# ABC-type transport auxiliary lipoprotein component domain-containing protein (ZMO1015), Zymomonas mobilis

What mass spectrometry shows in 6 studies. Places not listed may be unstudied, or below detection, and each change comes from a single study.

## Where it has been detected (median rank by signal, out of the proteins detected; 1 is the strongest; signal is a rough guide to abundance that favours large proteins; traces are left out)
cultured cells — #980 of 1500 (6 studies, 770 to 1000)

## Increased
cell pellets of Zymomonas mobilis ZM4 expressing Caulobacter crescentus glycosyl hydrolase GH3; cellobiose-adapted growth vs glucose growth: 1.9-fold (n=3)
extracellular fraction (culture supernatant) of Zymomonas mobilis ZM4 expressing Caulobacter crescentus glycosyl hydrolase GH3; cellobiose-adapted growth vs glucose growth: 2.5-fold (n=3)
extracellular fraction (culture supernatant) of Zymomonas mobilis ZM4 expressing Caulobacter crescentus glycosyl hydrolase GH3; sucrose-adapted growth vs glucose growth: 1.9-fold (n=3)
Zymomonas mobilis ZM4 cells grown in rich medium with glucose; aerobic vs anaerobic growth, rich medium, stationary phase: 1.8-fold (n=3)
Zymomonas mobilis ZM4 cultures grown anaerobically; 100% hydrolysate vs minimal medium: 1.7-fold (n=3)
Zymomonas mobilis ZM4 cultures grown anaerobically; 0.3 M ethanol vs untreated minimal medium: 1.7-fold (n=3)
Zymomonas mobilis ZM4 cultures grown anaerobically; 0.6 M ethanol vs untreated minimal medium: 1.5-fold (n=3)